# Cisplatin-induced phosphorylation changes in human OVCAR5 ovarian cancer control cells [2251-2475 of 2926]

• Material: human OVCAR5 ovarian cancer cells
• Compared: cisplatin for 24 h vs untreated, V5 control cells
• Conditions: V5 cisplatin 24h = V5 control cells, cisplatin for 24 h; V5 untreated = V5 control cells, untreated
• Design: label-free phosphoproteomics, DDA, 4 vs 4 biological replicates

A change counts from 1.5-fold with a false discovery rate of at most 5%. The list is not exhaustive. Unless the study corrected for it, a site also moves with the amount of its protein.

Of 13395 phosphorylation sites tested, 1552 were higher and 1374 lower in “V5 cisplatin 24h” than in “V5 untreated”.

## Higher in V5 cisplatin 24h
PPFIBP1 S37 (Liprin-beta-1) [Q86W92]: 2.1×, 4/4 agree; TACC3 S434 (Transforming acidic coiled-coil-containing protein 3) [Q9Y6A5]: 2.1×, 3/3 agree; RRP1B S458 (Ribosomal RNA processing protein 1 homolog B) [Q14684]: 2.1×, 4/4 agree; EIF4B S459 (Eukaryotic translation initiation factor 4B) [P23588]: 2×, 4/4 agree; TNFAIP2 S5 (Tumor necrosis factor alpha-induced protein 2) [Q03169]: 2×, 4/4 agree; SETX S950 (Probable helicase senataxin) [Q7Z333]: 2×, 4/4 agree; NUP98 S612 (Nuclear pore complex protein Nup98-Nup96) [P52948]: 2×, 4/4 agree; ANLN S419 (Anillin) [Q9NQW6]: 2×, 2/2 agree; FILIP1L S1049 (Filamin A-interacting protein 1-like) [Q4L180]: 2×, 4/4 agree; KANK2 T14 (KN motif and ankyrin repeat domain-containing protein 2) [Q63ZY3]: 2×, 4/4 agree; PAXBP1 S154 (PAX3- and PAX7-binding protein 1) [Q9Y5B6]: 2×, 4/4 agree; SART1 S448 (U4/U6.U5 tri-snRNP-associated protein 1) [O43290]: 2×, 2/2 agree.
CTNND1 S252 (Catenin delta-1) [O60716]: 2×, 2/2 agree; SPATA33 S94 (Spermatogenesis-associated protein 33) [Q96N06]: 2×, 4/4 agree; GLCCI1 S145 (Glucocorticoid-induced transcript 1 protein) [Q86VQ1]: 2×, 4/4 agree; SETD2 S321 and/or S323 (Histone-lysine N-methyltransferase SETD2) [Q9BYW2]: 2×, 4/4 agree; ASXL2 S146 (Putative Polycomb group protein ASXL2) [Q76L83]: 2×, 4/4 agree; TNS3 S735 (Tensin-3) [Q68CZ2]: 2×, 3/3 agree; NFIB S333 (Nuclear factor 1) [O00712]: 2×, 4/4 agree; MBP S112 (Myelin basic protein) [P02686]: 2×, 4/4 agree; MICALL1 S418 (MICAL-like protein 1) [Q8N3F8]: 2×, 3/3 agree; LPIN1 S162 (Phosphatidate phosphatase LPIN1) [Q14693]: 2×, 4/4 agree; SLC12A6 S1029 (Solute carrier family 12 member 6) [Q9UHW9]: 2×, 4/4 agree; PHIP S1281 and/or S1283 (PH-interacting protein) [Q8WWQ0]: 2×, 4/4 agree.
SMARCC2 S302 (SWI/SNF complex subunit SMARCC2) [Q8TAQ2]: 2×, 4/4 agree; CHAMP1 S204 (Chromosome alignment-maintaining phosphoprotein 1) [Q96JM3]: 2×, 4/4 agree; TOPBP1 S888 (DNA topoisomerase 2-binding protein 1) [Q92547]: 2×, 4/4 agree; PRRC2C S187 (Protein PRRC2C) [Q9Y520]: 2×, 4/4 agree; CDK11B/CDK11A S277 (Cyclin-dependent kinase 11B) [P21127]: 2×, 4/4 agree; PI4K2A S47 (Phosphatidylinositol 4-kinase type 2-alpha) [Q9BTU6]: 2×, 4/4 agree; TCOF1 T168 (Treacle protein) [Q13428]: 2×, 4/4 agree; MCRS1 S22 (Microspherule protein 1) [Q96EZ8]: 2×, 4/4 agree; HDGF T200 (Hepatoma-derived growth factor) [P51858]: 2×, 4/4 agree; ZDHHC5 T348 (Palmitoyltransferase ZDHHC5) [Q9C0B5]: 2×, 4/4 agree; CHD8 S2223 (Chromodomain-helicase-DNA-binding protein 8) [Q9HCK8]: 2×, 4/4 agree; TLE4 S208 (Transducin-like enhancer protein 4) [Q04727]: 2×, 4/4 agree.
NCOA7 S179 (Nuclear receptor coactivator 7) [Q8NI08]: 2×, 4/4 agree; NHERF1 S302 (Na(+)/H(+) exchange regulatory cofactor NHE-RF1) [O14745]: 2×, 4/4 agree; WRAP53 S30 (Telomerase Cajal body protein 1) [Q9BUR4]: 2×, 4/4 agree; BCL9 S107 (B-cell CLL/lymphoma 9 protein) [O00512]: 2×, 4/4 agree; IWS1 S300 (Protein IWS1 homolog) [Q96ST2]: 2×, 4/4 agree; MED13 S530 and/or S537 (Mediator of RNA polymerase II transcription subunit 13) [Q9UHV7]: 2×, 4/4 agree; KTN1 S77 (Kinectin) [Q86UP2]: 2×, 4/4 agree; CDC42EP4 S64 (Cdc42 effector protein 4) [Q9H3Q1]: 2×, 4/4 agree; AIF1L S134 (Allograft inflammatory factor 1-like) [Q9BQI0]: 2×, 4/4 agree; KHSRP S480 (Far upstream element-binding protein 2) [Q92945]: 2×, 4/4 agree; BUD13 S201 (BUD13 homolog) [Q9BRD0]: 2×, 4/4 agree; ZC3H13 S1406 (Zinc finger CCCH domain-containing protein 13) [Q5T200]: 2×, 4/4 agree.
CEP43 S156 (Centrosomal protein 43) [O95684]: 2×, 4/4 agree; MICALL1 S486 (MICAL-like protein 1) [Q8N3F8]: 2×, 4/4 agree; ELF2 S185 (ETS-related transcription factor Elf-2) [Q15723]: 2×, 4/4 agree; KRT18 S18 (Keratin, type I cytoskeletal 18) [P05783]: 2×, 4/4 agree; OGFR S378 (Opioid growth factor receptor) [Q9NZT2]: 2×, 4/4 agree; OXR1 S202 (Oxidation resistance protein 1) [Q8N573]: 2×, 4/4 agree; TMF1 S338 (TATA element modulatory factor) [P82094]: 2×, 4/4 agree; ARHGAP12 T231 (Rho GTPase-activating protein 12) [Q8IWW6]: 2×, 4/4 agree; MDN1 S4752 and/or S4754 (Midasin) [Q9NU22]: 2×, 4/4 agree; XRCC1 S226 (DNA repair protein XRCC1) [P18887]: 2×, 4/4 agree; MDC1 T1630 (Mediator of DNA damage checkpoint protein 1) [Q14676]: 2×, 3/3 agree; PLEKHF1 S227 (Pleckstrin homology domain-containing family F member 1) [Q96S99]: 2×, 4/4 agree.
CENPF T144 (Centromere protein F) [P49454]: 2×, 3/3 agree; MCM3AP S527 (Germinal-center associated nuclear protein) [O60318]: 2×, 3/3 agree; RAD23B S171 (UV excision repair protein RAD23 homolog B) [P54727]: 2×, 4/4 agree; UBAP2L S605 (Ubiquitin-associated protein 2-like) [Q14157]: 2×, 4/4 agree; GPATCH8 S1014 (G patch domain-containing protein 8) [Q9UKJ3]: 2×, 4/4 agree; SCAF1 S719 (Splicing factor, arginine/serine-rich 19) [Q9H7N4]: 2×, 4/4 agree; SF3B2 S309 (Splicing factor 3B subunit 2) [Q13435]: 2×, 4/4 agree; DOT1L S1001 (Histone-lysine N-methyltransferase, H3 lysine-79 specific) [Q8TEK3]: 2×, 4/4 agree; SEMA6B T790 (Semaphorin-6B) [Q9H3T3]: 2×, 4/4 agree; SUN2 S12 (SUN domain-containing protein 2) [Q9UH99]: 2×, 4/4 agree; LIG1 T195 (DNA ligase 1) [P18858]: 2×, 4/4 agree; KDM2B S914 (Lysine-specific demethylase 2B) [Q8NHM5]: 2×, 3/3 agree.
SMARCA4 S699 (SWI/SNF-related matrix-associated actin-dependent regulator of chromatin subfamily A member 4) [P51532]: 2×, 4/4 agree; ARHGAP12 S240 (Rho GTPase-activating protein 12) [Q8IWW6]: 2×, 4/4 agree; UTP14A S445 (U3 small nucleolar RNA-associated protein 14 homolog A) [Q9BVJ6]: 2×, 4/4 agree; SLC16A1 S467 (Monocarboxylate transporter 1) [P53985]: 2×, 4/4 agree; TBC1D9B S435 (TBC1 domain family member 9B) [Q66K14]: 2×, 4/4 agree; SRRM1 S463 (Serine/arginine repetitive matrix protein 1) [Q8IYB3]: 2×, 4/4 agree; PELP1 S1043 (Proline-, glutamic acid- and leucine-rich protein 1) [Q8IZL8]: 2×, 2/2 agree; EIF5B S214 (Eukaryotic translation initiation factor 5B) [O60841]: 2×, 4/4 agree; FOXM1 S730 (Forkhead box protein M1) [Q08050]: 2×, 4/4 agree; C19orf47 S151 (Uncharacterized protein C19orf47) [Q8N9M1]: 2×, 4/4 agree; HSP90AA1 S263 (Heat shock protein HSP 90-alpha) [P07900]: 2×, 4/4 agree; WIPF3 S330 (WAS/WASL-interacting protein family member 3) [A6NGB9]: 2×, 4/4 agree.
GTF3C1 S1068 (General transcription factor 3C polypeptide 1) [Q12789]: 1.9×, 4/4 agree; ITGB1BP1 S46 (Integrin beta-1-binding protein 1) [O14713]: 1.9×, 4/4 agree; MARCKS S118 (Myristoylated alanine-rich C-kinase substrate) [P29966]: 1.9×, 4/4 agree; TNK1 S502 (Non-receptor tyrosine-protein kinase TNK1) [Q13470]: 1.9×, 4/4 agree; NSUN2 S593 (RNA cytosine C(5)-methyltransferase NSUN2) [Q08J23]: 1.9×, 4/4 agree; PTPN3 S357 (Tyrosine-protein phosphatase non-receptor type 3) [P26045]: 1.9×, 4/4 agree; SRC S17 (Proto-oncogene tyrosine-protein kinase Src) [P12931]: 1.9×, 4/4 agree; BUD13 S197 (BUD13 homolog) [Q9BRD0]: 1.9×, 4/4 agree; EHBP1 S432 (EH domain-binding protein 1) [Q8NDI1]: 1.9×, 4/4 agree; RERE S142 (Arginine-glutamic acid dipeptide repeats protein) [Q9P2R6]: 1.9×, 4/4 agree; RNF113A S84 and/or S85 (E3 ubiquitin-protein ligase RNF113A) [O15541]: 1.9×, 4/4 agree; RRBP1 S1276 (Ribosome-binding protein 1) [Q9P2E9]: 1.9×, 4/4 agree.
WAPL S221 (Wings apart-like protein homolog) [Q7Z5K2]: 1.9×, 4/4 agree; MYBBP1A S1293 (Myb-binding protein 1A) [Q9BQG0]: 1.9×, 4/4 agree; FAM91A1 S355 (Protein FAM91A1) [Q658Y4]: 1.9×, 3/3 agree; TGOLN2 S71 (Trans-Golgi network integral membrane protein 2) [O43493]: 1.9×, 4/4 agree; FOXK1 S420 (Forkhead box protein K1) [P85037]: 1.9×, 4/4 agree; DCP1A S523 (mRNA-decapping enzyme 1A) [Q9NPI6]: 1.9×, 4/4 agree; ANP32A S27 (Acidic leucine-rich nuclear phosphoprotein 32 family member A) [P39687]: 1.9×, 4/4 agree; ERBIN S844 (Erbin) [Q96RT1]: 1.9×, 4/4 agree; TJP2 S986 (Tight junction protein 2) [Q9UDY2]: 1.9×, 4/4 agree; IWS1 S438 (Protein IWS1 homolog) [Q96ST2]: 1.9×, 4/4 agree; SRRM2 S1444 (Serine/arginine repetitive matrix protein 2) [Q9UQ35]: 1.9×, 4/4 agree; MED14 S1128 (Mediator of RNA polymerase II transcription subunit 14) [O60244]: 1.9×, 4/4 agree.
TP53BP1 S1288 (TP53-binding protein 1) [Q12888]: 1.9×, 4/4 agree; IRS1 S270 (Insulin receptor substrate 1) [P35568]: 1.9×, 4/4 agree; BIVM-ERCC5 S808 (DNA repair protein complementing XP-G cells) [R4GMW8]: 1.9×, 4/4 agree; NDRG2 S353 (Protein NDRG2) [Q9UN36]: 1.9×, 4/4 agree; MED1 S1223 (Mediator of RNA polymerase II transcription subunit 1) [Q15648]: 1.9×, 4/4 agree.

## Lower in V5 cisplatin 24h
RPLP2 S17 (Large ribosomal subunit protein P2) [P05387]: 1.8×, 4/4 agree; KLC3 S466 (Kinesin light chain 3) [Q6P597]: 1.8×, 4/4 agree; ABLIM1 S706 (Actin-binding LIM protein 1) [O14639]: 1.8×, 4/4 agree; RIPOR1 S22 (Rho family-interacting cell polarization regulator 1) [Q6ZS17]: 1.8×, 4/4 agree; CDCA2 S756 (Cell division cycle-associated protein 2) [Q69YH5]: 1.8×, 4/4 agree; CHAMP1 S145 (Chromosome alignment-maintaining phosphoprotein 1) [Q96JM3]: 1.8×, 4/4 agree; ALMS1 S464 (Centrosome-associated protein ALMS1) [Q8TCU4]: 1.8×, 4/4 agree; EPB41L1 S784 (Band 4.1-like protein 1) [Q9H4G0]: 1.8×, 3/3 agree; WASHC2C S996 (WASH complex subunit 2C) [Q9Y4E1]: 1.8×, 4/4 agree; WDCP S468 (WD repeat and coiled-coil-containing protein) [Q9H6R7]: 1.8×, 4/4 agree; SLTM S800 (SAFB-like transcription modulator) [Q9NWH9]: 1.8×, 3/3 agree; PCYT1B S315 (Choline-phosphate cytidylyltransferase B) [Q9Y5K3]: 1.8×, 4/4 agree; TTLL12 S16 (Tubulin--tyrosine ligase-like protein 12) [Q14166]: 1.8×, 4/4 agree; RNF113A S253 (E3 ubiquitin-protein ligase RNF113A) [O15541]: 1.8×, 4/4 agree; SIPA1L3 S1534 (Signal-induced proliferation-associated 1-like protein 3) [O60292]: 1.8×, 3/3 agree; PLEC S1435 (Plectin) [Q15149]: 1.8×, 4/4 agree; MTMR3 S647 (Phosphatidylinositol-3,5-bisphosphate 3-phosphatase MTMR3) [Q13615]: 1.8×, 4/4 agree; LMO7 S1026 (LIM domain only protein 7) [Q8WWI1]: 1.8×, 4/4 agree.
DDX39B T172 (Spliceosome RNA helicase DDX39B) [Q13838]: 1.8×, 4/4 agree; EPS15 S814 (Epidermal growth factor receptor substrate 15) [P42566]: 1.8×, 4/4 agree; TCF3 S379 (Transcription factor E2-alpha) [P15923]: 1.8×, 4/4 agree; ARHGAP5 S968 (Rho GTPase-activating protein 5) [Q13017]: 1.8×, 4/4 agree; CSNK1E S389 (Casein kinase I isoform epsilon) [P49674]: 1.8×, 4/4 agree; C2CD2 S511 (C2 domain-containing protein 2) [Q9Y426]: 1.8×, 4/4 agree; DNLZ S171 (DNL-type zinc finger protein) [Q5SXM8]: 1.8×, 4/4 agree; PTPN12 S435 (Tyrosine-protein phosphatase non-receptor type 12) [Q05209]: 1.8×, 4/4 agree; FRYL S1957 (Protein furry homolog-like) [O94915]: 1.8×, 4/4 agree; NCOA2 S736 (Nuclear receptor coactivator 2) [Q15596]: 1.8×, 4/4 agree; NKTR S1146 (NK-tumor recognition protein) [P30414]: 1.8×, 4/4 agree; WAC T293 (WW domain-containing adapter protein with coiled-coil) [Q9BTA9]: 1.8×, 4/4 agree; LIMA1 S609 (LIM domain and actin-binding protein 1) [Q9UHB6]: 1.8×, 4/4 agree; TBC1D10A S489 (TBC1 domain family member 10A) [Q9BXI6]: 1.8×, 4/4 agree; CCNT2 S480 (Cyclin-T2) [O60583]: 1.8×, 2/2 agree; SDCCAG8 S4 (Serologically defined colon cancer antigen 8) [Q86SQ7]: 1.8×, 4/4 agree; RRAD S301 (GTP-binding protein RAD) [P55042]: 1.8×, 4/4 agree; EIF4B S597 (Eukaryotic translation initiation factor 4B) [P23588]: 1.8×, 3/3 agree.
DNTTIP2 S273 (Deoxynucleotidyltransferase terminal-interacting protein 2) [Q5QJE6]: 1.8×, 4/4 agree; DAXX S495 (Death domain-associated protein 6) [Q9UER7]: 1.8×, 4/4 agree; SRRM2 S892 (Serine/arginine repetitive matrix protein 2) [Q9UQ35]: 1.8×, 4/4 agree; PARD3 S383 (Partitioning defective 3 homolog) [Q8TEW0]: 1.8×, 4/4 agree; AHNAK S3360 (Neuroblast differentiation-associated protein AHNAK) [Q09666]: 1.7×, 4/4 agree; CCDC137 S19 (Coiled-coil domain-containing protein 137) [Q6PK04]: 1.7×, 4/4 agree; SNX27 S51 (Sorting nexin-27) [Q96L92]: 1.7×, 3/3 agree; AFF4 S814 (AF4/FMR2 family member 4) [Q9UHB7]: 1.7×, 4/4 agree; FLNC S2624 (Filamin-C) [Q14315]: 1.7×, 4/4 agree; EIF3G S42 (Eukaryotic translation initiation factor 3 subunit G) [O75821]: 1.7×, 4/4 agree; SNRPD2 S2 (Small nuclear ribonucleoprotein Sm D2) [P62316]: 1.7×, 4/4 agree; DSN1 S331 (Kinetochore-associated protein DSN1 homolog) [Q9H410]: 1.7×, 4/4 agree; KMT2E S1359 (Inactive histone-lysine N-methyltransferase 2E) [Q8IZD2]: 1.7×, 4/4 agree; MICAL3 S1221 ([F-actin]-monooxygenase MICAL3) [Q7RTP6]: 1.7×, 4/4 agree; BAZ2A S1397 (Bromodomain adjacent to zinc finger domain protein 2A) [Q9UIF9]: 1.7×, 4/4 agree; CDK12 S423 (Cyclin-dependent kinase 12) [Q9NYV4]: 1.7×, 4/4 agree; RB1 T373 (Retinoblastoma-associated protein) [P06400]: 1.7×, 3/3 agree; CHAMP1 S542 (Chromosome alignment-maintaining phosphoprotein 1) [Q96JM3]: 1.7×, 3/3 agree.
TOP1 S394 (DNA topoisomerase 1) [P11387]: 1.7×, 3/3 agree; ELP4 S37 (Elongator complex protein 4) [Q96EB1]: 1.7×, 3/3 agree; MPZL1 S260 (Myelin protein zero-like protein 1) [O95297]: 1.7×, 4/4 agree; PKN2 S583 (Serine/threonine-protein kinase N2) [Q16513]: 1.7×, 4/4 agree; ZHX1 S202 (Zinc fingers and homeoboxes protein 1) [Q9UKY1]: 1.7×, 4/4 agree; RPGR S518 (X-linked retinitis pigmentosa GTPase regulator) [Q92834]: 1.7×, 3/3 agree; GEMIN5 S757 (Gem-associated protein 5) [Q8TEQ6]: 1.7×, 4/4 agree; EIF2S2 S2 (Eukaryotic translation initiation factor 2 subunit 2) [P20042]: 1.7×, 4/4 agree; EIF4G2 T508 (Eukaryotic translation initiation factor 4 gamma 2) [P78344]: 1.7×, 4/4 agree; SYTL4 S289 (Synaptotagmin-like protein 4) [Q96C24]: 1.7×, 4/4 agree; ASAP1 S1041 (Arf-GAP with SH3 domain, ANK repeat and PH domain-containing protein 1) [Q9ULH1]: 1.7×, 3/3 agree; MISP T224 (Mitotic interactor and substrate of PLK1) [Q8IVT2]: 1.7×, 4/4 agree; CDC6 S45 (Cell division control protein 6 homolog) [Q99741]: 1.7×, 4/4 agree; CRYBG3 S395 (Very large A-kinase anchor protein) [Q68DQ2]: 1.7×, 4/4 agree; ADCY3 S525 (Adenylate cyclase type 3) [O60266]: 1.7×, 4/4 agree; HDLBP S31 (Vigilin) [Q00341]: 1.7×, 4/4 agree; BAZ1A S1402 (Bromodomain adjacent to zinc finger domain protein 1A) [Q9NRL2]: 1.7×, 3/3 agree; SON S152 (Protein SON) [P18583]: 1.7×, 3/3 agree.
HDLBP S944 (Vigilin) [Q00341]: 1.7×, 4/4 agree; DSG2 S680 (Desmoglein-2) [Q14126]: 1.7×, 4/4 agree; U2SURP S485 (U2 snRNP-associated SURP motif-containing protein) [O15042]: 1.7×, 3/3 agree; LIMD1 S384 (LIM domain-containing protein 1) [Q9UGP4]: 1.7×, 3/3 agree; MTSS2 S456 (Protein MTSS 2) [Q765P7]: 1.7×, 4/4 agree; EIF4G1 S1231 (Eukaryotic translation initiation factor 4 gamma 1) [Q04637]: 1.7×, 4/4 agree; SOX13 S335 (Transcription factor SOX-13) [Q9UN79]: 1.7×, 4/4 agree; CDK12 T893 (Cyclin-dependent kinase 12) [Q9NYV4]: 1.7×, 4/4 agree; PARP1 T368 (Poly [ADP-ribose] polymerase 1) [P09874]: 1.7×, 4/4 agree; HSPB1 S82 (Heat shock protein beta-1) [P04792]: 1.7×, 4/4 agree; RBM10 S4 (RNA-binding protein 10) [A0A0A0MR66]: 1.7×, 4/4 agree; GNG12 S7 (Guanine nucleotide-binding protein G(I)/G(S)/G(O) subunit gamma-12) [Q9UBI6]: 1.7×, 4/4 agree; HERC1 S1491 (Probable E3 ubiquitin-protein ligase HERC1) [Q15751]: 1.7×, 4/4 agree; ARHGEF16 S107 (Rho guanine nucleotide exchange factor 16) [Q5VV41]: 1.7×, 4/4 agree; DNAJC5 S10 (DnaJ homolog subfamily C member 5) [Q9H3Z4]: 1.7×, 4/4 agree; XPC S94 (DNA repair protein complementing XP-C cells) [Q01831]: 1.7×, 4/4 agree; SEPTIN7 S423 (Septin-7) [Q16181]: 1.7×, 3/3 agree; ALDOA S39 (Fructose-bisphosphate aldolase A) [P04075]: 1.7×, 4/4 agree.
HUWE1 S2595 (E3 ubiquitin-protein ligase HUWE1) [Q7Z6Z7]: 1.7×, 4/4 agree; PKP4 S776 (Plakophilin-4) [Q99569]: 1.7×, 4/4 agree; VIM S29 (Vimentin) [P08670]: 1.7×, 4/4 agree; EXO1 S746 (Exonuclease 1) [Q9UQ84]: 1.7×, 4/4 agree; LIMCH1 S601 (LIM and calponin homology domains-containing protein 1) [Q9UPQ0]: 1.7×, 4/4 agree; NF1 S2802 (Neurofibromin) [P21359]: 1.7×, 4/4 agree; EHD2 S468 (EH domain-containing protein 2) [Q9NZN4]: 1.7×, 3/3 agree; AHCTF1 S1283 (Protein ELYS) [Q8WYP5]: 1.7×, 4/4 agree; RAB11FIP2 S277 (Rab11 family-interacting protein 2) [Q7L804]: 1.7×, 3/3 agree; EDC4 S723 (Enhancer of mRNA-decapping protein 4) [Q6P2E9]: 1.7×, 4/4 agree; ZNF655 S12 (Zinc finger protein 655) [Q8N720]: 1.7×, 4/4 agree; ZCCHC17 S114 (Zinc finger CCHC domain-containing protein 17) [Q9NP64]: 1.7×, 4/4 agree; KRI1 S171 (Protein KRI1 homolog) [Q8N9T8]: 1.7×, 4/4 agree; MTCL1 S1106 (Microtubule cross-linking factor 1) [Q9Y4B5]: 1.7×, 4/4 agree; STK26 S4 (Serine/threonine-protein kinase 26) [Q9P289]: 1.7×, 4/4 agree; CHAMP1 S297 (Chromosome alignment-maintaining phosphoprotein 1) [Q96JM3]: 1.7×, 4/4 agree; ARHGEF12 S637 (Rho guanine nucleotide exchange factor 12) [Q9NZN5]: 1.7×, 4/4 agree; HELZ S1126 (Probable helicase with zinc finger domain) [P42694]: 1.7×, 4/4 agree.
MFSD6 T10 (Major facilitator superfamily domain-containing protein 6) [Q6ZSS7]: 1.7×, 4/4 agree; AKAP1 S107 (A-kinase anchor protein 1, mitochondrial) [Q92667]: 1.7×, 4/4 agree; CHAMP1 S173 (Chromosome alignment-maintaining phosphoprotein 1) [Q96JM3]: 1.7×, 4/4 agree; MLX S48 (Max-like protein X) [Q9UH92]: 1.7×, 4/4 agree.